== Arabidopsis thaliana UGT79B8 (UDP-glycosyltransferase 79B8) ==

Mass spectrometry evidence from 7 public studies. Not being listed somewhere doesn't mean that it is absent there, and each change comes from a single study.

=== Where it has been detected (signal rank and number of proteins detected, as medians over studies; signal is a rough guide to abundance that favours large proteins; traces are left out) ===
- root — rank 2900 of 6600 (5 studies, 2100 to 4700)
- seedling — rank 4000 of 6100 (1 study)

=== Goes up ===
- nitrogen starvation vs control with nitrogen — Arabidopsis thaliana Col-0 plants — 8.1x (n=4)
- carbon starvation vs control with carbon, in atg5 knockout — Arabidopsis thaliana plants — 1.5x (n=4)
- nitrogen starvation vs control with nitrogen, in atg7 knockout — Arabidopsis thaliana plants — 2.7x (n=4)